Oxidoreductase (SCO5024) in Streptomyces coelicolor

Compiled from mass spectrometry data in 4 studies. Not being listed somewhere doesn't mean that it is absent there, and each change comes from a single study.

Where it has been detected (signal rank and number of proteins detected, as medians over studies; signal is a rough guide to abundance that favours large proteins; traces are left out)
cultured cells [no. 630 of 1900 (4 studies, 300 to 1200)]

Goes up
strain 2H1I vs wild type [Streptomyces coelicolor colonies grown on SFM agar]: 2.7x (n=3)
strain 9H1A vs wild type [Streptomyces coelicolor colonies grown on SFM agar]: 2.7x (n=3)